Danio rerio fn1b (Fibronectin)

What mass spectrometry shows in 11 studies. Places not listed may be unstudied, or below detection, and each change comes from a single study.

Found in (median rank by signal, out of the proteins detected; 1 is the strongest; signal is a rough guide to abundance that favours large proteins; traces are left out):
  larval trunk — #260 of 5700 (1 study)
  atrium — #300 of 5300 (1 study)
  ventricle — #360 of 5000 (1 study)
  sperm — #430 of 4700 (1 study)
  heart — #220 of 1200 (1 study)
  liver — #470 of 5200 (1 study)
  testis — #460 of 1100 (1 study)
  heart ventricle — #300 of 440 (1 study)
  embryo — #880 of 1500 (1 study)
  eye — #960 of 1700 (2 studies, 380 to 1500)

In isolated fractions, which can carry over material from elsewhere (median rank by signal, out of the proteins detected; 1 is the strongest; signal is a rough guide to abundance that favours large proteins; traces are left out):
  heart ventricle, decellularized extracellular matrix — #18 of 360 (1 study)
  heart ventricle, half-decellularized extracellular matrix — #45 of 370 (1 study)

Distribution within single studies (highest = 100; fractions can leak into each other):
  fractions of heart ventricle: decellularized extracellular matrix 100, half-decellularized extracellular matrix 41, whole 2

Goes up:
  day 28 (late stationary phase) vs day 4 (early exponential phase), in zebrafish PAC2 embryonic cell line cultured cells: 6.5× (n=3)

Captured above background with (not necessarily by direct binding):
  fully decellularized vs native whole ventricles, in ventricles of adult zebrafish hearts: 47× (n=3)
  half-decellularized vs native whole ventricles, in ventricles of adult zebrafish hearts: 20× (n=3)